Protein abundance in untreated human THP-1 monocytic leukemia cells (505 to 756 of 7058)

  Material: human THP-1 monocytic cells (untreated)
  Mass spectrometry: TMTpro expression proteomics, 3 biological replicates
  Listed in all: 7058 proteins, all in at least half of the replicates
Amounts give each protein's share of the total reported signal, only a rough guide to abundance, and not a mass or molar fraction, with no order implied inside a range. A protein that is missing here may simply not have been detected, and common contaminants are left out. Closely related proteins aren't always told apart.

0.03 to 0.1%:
{"Gene name": "ACADM", "Description": "Medium-chain specific acyl-CoA dehydrogenase, mitochondrial"}
{"Gene name": "ACAT2", "Description": "Acetyl-CoA acetyltransferase, cytosolic"}
{"Gene name": "ACIN1", "Description": "Apoptotic chromatin condensation inducer in the nucleus"}
{"Gene name": "AHSA1", "Description": "Activator of 90 kDa heat shock protein ATPase homolog 1"}
{"Gene name": "AIFM1", "Description": "Apoptosis-inducing factor 1, mitochondrial"}
{"Gene name": "ALYREF", "Description": "THO complex subunit 4"}
{"Gene name": "ARHGAP1", "Description": "Rho GTPase-activating protein 1"}
{"Gene name": "ARPC3", "Description": "Actin-related protein 2/3 complex subunit 3"}
{"Gene name": "ARPC4", "Description": "Actin-related protein 2/3 complex subunit 4"}
{"Gene name": "ASS1", "Description": "Argininosuccinate synthase"}
{"Gene name": "ATP5PB", "Description": "ATP synthase peripheral stalk subunit b, mitochondrial"}
{"Gene name": "ATP6V1A", "Description": "V-type proton ATPase catalytic subunit A"}
{"Gene name": "BUB3", "Description": "Mitotic checkpoint protein BUB3"}
{"Gene name": "CAD", "Description": "Multifunctional protein CAD"}
{"Gene name": "CAPN1", "Description": "Calpain-1 catalytic subunit"}
{"Gene name": "CAPZA1", "Description": "F-actin-capping protein subunit alpha-1"}
{"Gene name": "CBX5", "Description": "Chromobox protein homolog 5"}
{"Gene name": "CELF2", "Description": "CUGBP Elav-like family member 2"}
{"Gene name": "CHORDC1", "Description": "Cysteine and histidine-rich domain-containing protein 1"}
{"Gene name": "CNBP", "Description": "CCHC-type zinc finger nucleic acid binding protein"}
{"Gene name": "COPB1", "Description": "Coatomer subunit beta"}
{"Gene name": "COPG1", "Description": "Coatomer subunit gamma-1"}
{"Gene name": "CORO1B", "Description": "Coronin-1B"}
{"Gene name": "COX4I1", "Description": "Cytochrome c oxidase subunit 4 isoform 1, mitochondrial"}
{"Gene name": "COX6C", "Description": "Cytochrome c oxidase subunit 6C"}
{"Gene name": "CSDE1", "Description": "Cold shock domain-containing protein E1"}
{"Gene name": "CTSD", "Description": "Cathepsin D"}
{"Gene name": "CTSG", "Description": "Cathepsin G"}
{"Gene name": "CUL1", "Description": "Cullin-1"}
{"Gene name": "CYCS", "Description": "Cytochrome c"}
{"Gene name": "CYRIB", "Description": "CYFIP-related Rac1 interactor B"}
{"Gene name": "DAZAP1", "Description": "DAZ-associated protein 1"}
{"Gene name": "DDOST", "Description": "Dolichyl-diphosphooligosaccharide--protein glycosyltransferase 48 kDa subunit"}
{"Gene name": "DHX15", "Description": "ATP-dependent RNA helicase DHX15"}
{"Gene name": "DIAPH1", "Description": "Protein diaphanous homolog 1"}
{"Gene name": "DNAJB1", "Description": "DnaJ homolog subfamily B member 1"}
{"Gene name": "DPYSL2", "Description": "Dihydropyrimidinase-related protein 2"}
{"Gene name": "EIF2A", "Description": "Eukaryotic translation initiation factor 2A"}
{"Gene name": "EIF2S1", "Description": "Eukaryotic translation initiation factor 2 subunit 1"}
{"Gene name": "EIF3G", "Description": "Eukaryotic translation initiation factor 3 subunit G"}
{"Gene name": "EIF4H", "Description": "Eukaryotic translation initiation factor 4H"}
{"Gene name": "EIF5", "Description": "Eukaryotic translation initiation factor 5"}
{"Gene name": "EPB41L2", "Description": "Band 4.1-like protein 2"}
{"Gene name": "ERLIN1", "Description": "Erlin-1"}
{"Gene name": "ERLIN2", "Description": "Erlin-2"}
{"Gene name": "ERP44", "Description": "Endoplasmic reticulum resident protein 44"}
{"Gene name": "ESD", "Description": "S-formylglutathione hydrolase"}
{"Gene name": "ETFB", "Description": "Electron transfer flavoprotein subunit beta"}
{"Gene name": "FKBP4", "Description": "Peptidyl-prolyl cis-trans isomerase FKBP4"}
{"Gene name": "FKBP5", "Description": "Peptidyl-prolyl cis-trans isomerase FKBP5"}
{"Gene name": "FLNB", "Description": "Filamin-B"}
{"Gene name": "G3BP1", "Description": "Ras GTPase-activating protein-binding protein 1"}
{"Gene name": "GLRX3", "Description": "Glutaredoxin-3"}
{"Gene name": "GMFG", "Description": "Glia maturation factor gamma"}
{"Gene name": "GNAI2", "Description": "Guanine nucleotide-binding protein G(i) subunit alpha-2"}
{"Gene name": "GOT2", "Description": "Aspartate aminotransferase, mitochondrial"}
{"Gene name": "GSTO1", "Description": "Glutathione S-transferase omega-1"}
{"Gene name": "H1-0", "Description": "Histone H1.0"}
{"Gene name": "H1-2", "Description": "Histone H1.2"}
{"Gene name": "H2AZ1", "Description": "Histone H2A.Z"}
{"Gene name": "H2BC5", "Description": "Histone H2B type 1-D"}
{"Gene name": "HDAC2", "Description": "Histone deacetylase 2"}
{"Gene name": "HMGB3", "Description": "High mobility group protein B3"}
{"Gene name": "HNRNPA0", "Description": "Heterogeneous nuclear ribonucleoprotein A0"}
{"Gene name": "HSD17B10", "Description": "3-hydroxyacyl-CoA dehydrogenase type-2"}
{"Gene name": "HSD17B4", "Description": "Peroxisomal multifunctional enzyme type 2"}
{"Gene name": "HSPA4L", "Description": "Heat shock 70 kDa protein 4L"}
{"Gene name": "IARS1", "Description": "Isoleucine--tRNA ligase, cytoplasmic"}
{"Gene name": "IDH1", "Description": "Isocitrate dehydrogenase [NADP] cytoplasmic"}
{"Gene name": "IGF2R", "Description": "Cation-independent mannose-6-phosphate receptor"}
{"Gene name": "IPO5", "Description": "Importin-5"}
{"Gene name": "KPNA2", "Description": "Importin subunit alpha-1"}
{"Gene name": "LASP1", "Description": "LIM and SH3 domain protein 1"}
{"Gene name": "LRRFIP1", "Description": "Leucine-rich repeat flightless-interacting protein 1"}
{"Gene name": "MAPRE1", "Description": "Microtubule-associated protein RP/EB family member 1"}
{"Gene name": "MBNL1", "Description": "Muscleblind-like protein 1"}
{"Gene name": "MICAL1", "Description": "[F-actin]-monooxygenase MICAL1"}
{"Gene name": "MTREX", "Description": "Exosome RNA helicase MTR4"}
{"Gene name": "MYDGF", "Description": "Myeloid-derived growth factor"}
{"Gene name": "MYO1F", "Description": "Unconventional myosin-If"}
{"Gene name": "NAP1L4", "Description": "Nucleosome assembly protein 1-like 4"}
{"Gene name": "NAPA", "Description": "Alpha-soluble NSF attachment protein"}
{"Gene name": "NAPRT", "Description": "Nicotinate phosphoribosyltransferase"}
{"Gene name": "NARS1", "Description": "Asparagine--tRNA ligase, cytoplasmic"}
{"Gene name": "NME1", "Description": "Nucleoside diphosphate kinase A"}
{"Gene name": "NMI", "Description": "N-myc-interactor"}
{"Gene name": "NSUN2", "Description": "RNA cytosine C(5)-methyltransferase NSUN2"}
{"Gene name": "NUP50", "Description": "Nuclear pore complex protein Nup50"}
{"Gene name": "PCMT1", "Description": "Protein-L-isoaspartate(D-aspartate) O-methyltransferase"}
{"Gene name": "PCNP", "Description": "PEST proteolytic signal-containing nuclear protein"}
{"Gene name": "PDAP1", "Description": "28 kDa heat- and acid-stable phosphoprotein"}
{"Gene name": "PGM2", "Description": "Phosphopentomutase"}
{"Gene name": "PNPT1", "Description": "Polyribonucleotide nucleotidyltransferase 1, mitochondrial"}
{"Gene name": "PPIE", "Description": "Peptidyl-prolyl cis-trans isomerase E"}
{"Gene name": "PPIH", "Description": "Peptidyl-prolyl cis-trans isomerase H"}
{"Gene name": "PPP1CA", "Description": "Serine/threonine-protein phosphatase PP1-alpha catalytic subunit"}
{"Gene name": "PPP2CB", "Description": "Serine/threonine-protein phosphatase 2A catalytic subunit beta isoform"}
{"Gene name": "PPP5C", "Description": "Serine/threonine-protein phosphatase 5"}
{"Gene name": "PRDX5", "Description": "Peroxiredoxin-5, mitochondrial"}
{"Gene name": "PRDX6", "Description": "Peroxiredoxin-6"}
{"Gene name": "PREP", "Description": "Prolyl endopeptidase"}
{"Gene name": "PRKCD", "Description": "Protein kinase C delta type"}
{"Gene name": "PRPF8", "Description": "Pre-mRNA-processing-splicing factor 8"}
{"Gene name": "PRRC2C", "Description": "Protein PRRC2C"}
{"Gene name": "PSAT1", "Description": "Phosphoserine aminotransferase"}
{"Gene name": "PSMA2", "Description": "Proteasome subunit alpha type-2"}
{"Gene name": "PSMA3", "Description": "Proteasome subunit alpha type-3"}
{"Gene name": "PSMA5", "Description": "Proteasome subunit alpha type-5"}
{"Gene name": "PSMC2", "Description": "26S proteasome regulatory subunit 7"}
{"Gene name": "PSMC5", "Description": "26S proteasome regulatory subunit 8"}
{"Gene name": "PSMC6", "Description": "26S proteasome regulatory subunit 10B"}
{"Gene name": "PSMD13", "Description": "26S proteasome non-ATPase regulatory subunit 13"}
{"Gene name": "PSPC1", "Description": "Paraspeckle component 1"}
{"Gene name": "PYGL", "Description": "Glycogen phosphorylase, liver form"}
{"Gene name": "QARS1", "Description": "Glutamine--tRNA ligase"}
{"Gene name": "RAB1A", "Description": "Ras-related protein Rab-1A"}
{"Gene name": "RANBP1", "Description": "Ran-specific GTPase-activating protein"}
{"Gene name": "RAP1B", "Description": "Ras-related protein Rap-1b"}
{"Gene name": "RNASEH2A", "Description": "Ribonuclease H2 subunit A"}
{"Gene name": "RNASEH2B", "Description": "Ribonuclease H2 subunit B"}
{"Gene name": "RPL18", "Description": "Large ribosomal subunit protein eL18"}
{"Gene name": "RPL18A", "Description": "Large ribosomal subunit protein eL20"}
{"Gene name": "RPL35A", "Description": "Large ribosomal subunit protein eL33"}
{"Gene name": "RPLP2", "Description": "Large ribosomal subunit protein P2"}
{"Gene name": "RPS13", "Description": "Small ribosomal subunit protein uS15"}
{"Gene name": "RPS15A", "Description": "Small ribosomal subunit protein uS8"}
{"Gene name": "RPS9", "Description": "Small ribosomal subunit protein uS4"}
{"Gene name": "SEC31A", "Description": "Protein transport protein Sec31A"}
{"Gene name": "SEPTIN2", "Description": "Septin-2"}
{"Gene name": "SERPINB8", "Description": "Serpin B8"}
{"Gene name": "SET", "Description": "Protein SET"}
{"Gene name": "SF3A1", "Description": "Splicing factor 3A subunit 1"}
{"Gene name": "SF3B1", "Description": "Splicing factor 3B subunit 1"}
{"Gene name": "SH3BGRL", "Description": "Adapter SH3BGRL"}
{"Gene name": "SMARCA5", "Description": "SWI/SNF-related matrix-associated actin-dependent regulator of chromatin subfamily A member 5"}
{"Gene name": "SNRPD3", "Description": "Small nuclear ribonucleoprotein Sm D3"}
{"Gene name": "SNW1", "Description": "SNW domain-containing protein 1"}
{"Gene name": "SNX3", "Description": "Sorting nexin-3"}
{"Gene name": "SQOR", "Description": "Sulfide:quinone oxidoreductase, mitochondrial"}
{"Gene name": "STRAP", "Description": "Serine-threonine kinase receptor-associated protein"}
{"Gene name": "SUCLG2", "Description": "Succinate--CoA ligase [GDP-forming] subunit beta, mitochondrial"}
{"Gene name": "THOP1", "Description": "Thimet oligopeptidase"}
{"Gene name": "TMA7", "Description": "Translation machinery-associated protein 7"}
{"Gene name": "TMED10", "Description": "Transmembrane emp24 domain-containing protein 10"}
{"Gene name": "TMOD3", "Description": "Tropomodulin-3"}
{"Gene name": "TPD52", "Description": "Tumor protein D52"}
{"Gene name": "TPD52L2", "Description": "Tumor protein D54"}
{"Gene name": "TPM4", "Description": "Tropomyosin alpha-4 chain"}
{"Gene name": "TRAP1", "Description": "Heat shock protein 75 kDa, mitochondrial"}
{"Gene name": "TRIM25", "Description": "E3 ubiquitin/ISG15 ligase TRIM25"}
{"Gene name": "TUBB", "Description": "Tubulin beta chain"}
{"Gene name": "TUBB6", "Description": "Tubulin beta-6 chain"}
{"Gene name": "TXNRD1", "Description": "Thioredoxin reductase 1, cytoplasmic"}
{"Gene name": "UBE2L3", "Description": "Ubiquitin-conjugating enzyme E2 L3"}
{"Gene name": "UBE2V1", "Description": "Ubiquitin-conjugating enzyme E2 variant 1"}
{"Gene name": "UGGT1", "Description": "UDP-glucose:glycoprotein glucosyltransferase 1"}
{"Gene name": "UGP2", "Description": "UTP--glucose-1-phosphate uridylyltransferase"}
{"Gene name": "UPF1", "Description": "Regulator of nonsense transcripts 1"}
{"Gene name": "USP7", "Description": "Ubiquitin carboxyl-terminal hydrolase 7"}
{"Gene name": "VBP1", "Description": "Prefoldin subunit 3"}
{"Gene name": "WARS1", "Description": "Tryptophan--tRNA ligase, cytoplasmic"}
{"Gene name": "XRN2", "Description": "5'-3' exoribonuclease 2"}

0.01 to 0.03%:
{"Symbol": "ABCF2", "Description": "ATP-binding cassette sub-family F member 2"}
{"Symbol": "ADK", "Description": "Adenosine kinase"}
{"Symbol": "AGPS", "Description": "Alkyldihydroxyacetonephosphate synthase, peroxisomal"}
{"Symbol": "AIMP2", "Description": "Aminoacyl tRNA synthase complex-interacting multifunctional protein 2"}
{"Symbol": "AP1B1", "Description": "AP-1 complex subunit beta-1"}
{"Symbol": "AP2B1", "Description": "AP-2 complex subunit beta"}
{"Symbol": "AP3B1", "Description": "AP-3 complex subunit beta-1"}
{"Symbol": "API5", "Description": "Apoptosis inhibitor 5"}
{"Symbol": "APRT", "Description": "Adenine phosphoribosyltransferase"}
{"Symbol": "ARHGEF2", "Description": "Rho guanine nucleotide exchange factor 2"}
{"Symbol": "ARPC5L", "Description": "Actin-related protein 2/3 complex subunit 5-like protein"}
{"Symbol": "BAZ1B", "Description": "Tyrosine-protein kinase BAZ1B"}
{"Symbol": "BLMH", "Description": "Bleomycin hydrolase"}
{"Symbol": "BTK", "Description": "Tyrosine-protein kinase BTK"}
{"Symbol": "BZW1", "Description": "eIF5-mimic protein 2"}
{"Symbol": "CALM1", "Description": "Calmodulin-1"}
{"Symbol": "CCDC124", "Description": "Coiled-coil domain-containing protein 124"}
{"Symbol": "CDC5L", "Description": "Cell division cycle 5-like protein"}
{"Symbol": "CHD4", "Description": "Chromodomain-helicase-DNA-binding protein 4"}
{"Symbol": "CIAPIN1", "Description": "Anamorsin"}
{"Symbol": "CORO7", "Description": "Coronin-7"}
{"Symbol": "DCK", "Description": "Deoxycytidine kinase"}
{"Symbol": "DPP3", "Description": "Dipeptidyl peptidase 3"}
{"Symbol": "EBNA1BP2", "Description": "Probable rRNA-processing protein EBP2"}
{"Symbol": "EIF3D", "Description": "Eukaryotic translation initiation factor 3 subunit D"}
{"Symbol": "EIF4G2", "Description": "Eukaryotic translation initiation factor 4 gamma 2"}
{"Symbol": "ETF1", "Description": "Eukaryotic peptide chain release factor subunit 1"}
{"Symbol": "FDPS", "Description": "Farnesyl pyrophosphate synthase"}
{"Symbol": "FUBP3", "Description": "Far upstream element-binding protein 3"}
{"Symbol": "G3BP2", "Description": "Ras GTPase-activating protein-binding protein 2"}
{"Symbol": "GFM1", "Description": "Elongation factor G, mitochondrial"}
{"Symbol": "GGCT", "Description": "Gamma-glutamylcyclotransferase"}
{"Symbol": "GSS", "Description": "Glutathione synthetase"}
{"Symbol": "H2AC21", "Description": "Histone H2A type 2-B"}
{"Symbol": "H2BC26", "Description": "Histone H2B type 3-B"}
{"Symbol": "HARS1", "Description": "Histidine--tRNA ligase, cytoplasmic"}
{"Symbol": "HDGFL2", "Description": "Hepatoma-derived growth factor-related protein 2"}
{"Symbol": "HMGCS1", "Description": "Hydroxymethylglutaryl-CoA synthase, cytoplasmic"}
{"Symbol": "HMGN2", "Description": "Non-histone chromosomal protein HMG-17"}
{"Symbol": "HNRNPF", "Description": "Heterogeneous nuclear ribonucleoprotein F"}
{"Symbol": "HNRNPUL1", "Description": "Heterogeneous nuclear ribonucleoprotein U-like protein 1"}
{"Symbol": "IDH3A", "Description": "Isocitrate dehydrogenase [NAD] subunit alpha, mitochondrial"}
{"Symbol": "ILF2", "Description": "Interleukin enhancer-binding factor 2"}
{"Symbol": "ITGB1", "Description": "Integrin beta-1"}
{"Symbol": "IVD", "Description": "Isovaleryl-CoA dehydrogenase, mitochondrial"}
{"Symbol": "MRPL12", "Description": "Large ribosomal subunit protein bL12m"}
{"Symbol": "MT2A", "Description": "Metallothionein-2"}
{"Symbol": "MYL6", "Description": "Myosin light polypeptide 6"}
{"Symbol": "NCAM1", "Description": "Neural cell adhesion molecule 1"}
{"Symbol": "NCAPH", "Description": "Condensin complex subunit 2"}
{"Symbol": "NDUFA8", "Description": "NADH dehydrogenase [ubiquinone] 1 alpha subcomplex subunit 8"}
{"Symbol": "PACSIN2", "Description": "Protein kinase C and casein kinase substrate in neurons protein 2"}
{"Symbol": "PDLIM7", "Description": "PDZ and LIM domain protein 7"}
{"Symbol": "PFKL", "Description": "ATP-dependent 6-phosphofructokinase, liver type"}
{"Symbol": "PNN", "Description": "Pinin"}
{"Symbol": "PRDX4", "Description": "Peroxiredoxin-4"}
{"Symbol": "PRRC2A", "Description": "Protein PRRC2A"}
{"Symbol": "PSMD11", "Description": "26S proteasome non-ATPase regulatory subunit 11"}
{"Symbol": "PSMD6", "Description": "26S proteasome non-ATPase regulatory subunit 6"}
{"Symbol": "RAC2", "Description": "Ras-related C3 botulinum toxin substrate 2"}
{"Symbol": "RAD23B", "Description": "UV excision repair protein RAD23 homolog B"}
{"Symbol": "RAD50", "Description": "DNA repair protein RAD50"}
{"Symbol": "RAE1", "Description": "mRNA export factor RAE1"}
{"Symbol": "RDX", "Description": "Radixin"}
{"Symbol": "RPL36", "Description": "Large ribosomal subunit protein eL36"}
{"Symbol": "SACM1L", "Description": "Phosphatidylinositol-3-phosphatase SAC1"}
{"Symbol": "SART1", "Description": "U4/U6.U5 tri-snRNP-associated protein 1"}
{"Symbol": "SMCHD1", "Description": "Structural maintenance of chromosomes flexible hinge domain-containing protein 1"}
{"Symbol": "SNRPA1", "Description": "U2 small nuclear ribonucleoprotein A'"}
{"Symbol": "SNRPD1", "Description": "Small nuclear ribonucleoprotein Sm D1"}
{"Symbol": "SNRPGP15", "Description": "Putative small nuclear ribonucleoprotein G-like protein 15"}
{"Symbol": "SORD", "Description": "Sorbitol dehydrogenase"}
{"Symbol": "SPTBN1", "Description": "Spectrin beta chain, non-erythrocytic 1"}
{"Symbol": "SRPRB", "Description": "Signal recognition particle receptor subunit beta"}
{"Symbol": "STAT1", "Description": "Signal transducer and activator of transcription 1-alpha/beta"}
{"Symbol": "SUCLA2", "Description": "Succinate--CoA ligase [ADP-forming] subunit beta, mitochondrial"}
{"Symbol": "SUPT6H", "Description": "Transcription elongation factor SPT6"}
{"Symbol": "TAF15", "Description": "TATA-binding protein-associated factor 2N"}
{"Symbol": "THRAP3", "Description": "Thyroid hormone receptor-associated protein 3"}
{"Symbol": "TOMM40", "Description": "Mitochondrial import receptor subunit TOM40 homolog"}
{"Symbol": "TOMM70", "Description": "Mitochondrial import receptor subunit TOM70"}
{"Symbol": "TPX2", "Description": "Targeting protein for Xklp2"}
{"Symbol": "UBE2K", "Description": "Ubiquitin-conjugating enzyme E2 K"}
{"Symbol": "UBE2N", "Description": "Ubiquitin-conjugating enzyme E2 N"}
{"Symbol": "USO1", "Description": "General vesicular transport factor p115"}
{"Symbol": "USP14", "Description": "Ubiquitin carboxyl-terminal hydrolase 14"}
{"Symbol": "XPNPEP1", "Description": "Xaa-Pro aminopeptidase 1"}
{"Symbol": "XPO5", "Description": "Exportin-5"}
{"Symbol": "YWHAH", "Description": "14-3-3 protein eta"}
{"Symbol": "ZC3HAV1", "Description": "Zinc finger CCCH-type antiviral protein 1"}